**Homo sapiens ABCC9, ATP-binding cassette sub-family C member 9**

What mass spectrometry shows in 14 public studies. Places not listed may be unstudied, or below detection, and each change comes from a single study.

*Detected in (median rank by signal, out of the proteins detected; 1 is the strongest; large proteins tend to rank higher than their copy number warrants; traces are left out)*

skeletal muscle [no. 2000 of 4600 (2 studies, 1800 to 2300)]
heart left ventricle [no. 2800 of 6800 (2 studies, 2500 to 3000)]
temporal artery [no. 2200 of 4200 (1 study)]
occipital artery [no. 2900 of 4200 (1 study)]
COR-L24 cells [no. 4100 of 8500 (1 study)]
SW480 cells [no. 4100 of 7900 (1 study)]
SW620 cells [no. 4100 of 7900 (1 study)]
myocardium [no. 4000 of 6000 (1 study)]
mesenchymal stem cells [no. 4300 of 6800 (1 study)]
pancreatic islets [no. 4600 of 6900 (1 study)]

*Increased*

development group (neonates and infants) vs children and adults — brain microvessels isolated from post-mortem human cortex — 1.5× (n=10)

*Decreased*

adrenocortical tumour vs normal adrenal tissue — adrenal gland tissue from children — 2× (n=32)
iPSC 201B7 vs parental dermal fibroblasts — human induced pluripotent stem cells 201B7 vs human dermal fibroblasts HDF1388 in culture — quantified only in Fibroblasts (n=3)

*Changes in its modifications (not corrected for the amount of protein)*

K516 ubiquitylation (GlyGly on lysine) (O60706): atrial fibrillation vs sinus rhythm — left atrial appendage tissue of patients undergoing cardiac valve surgery — 1.7× higher (n=3)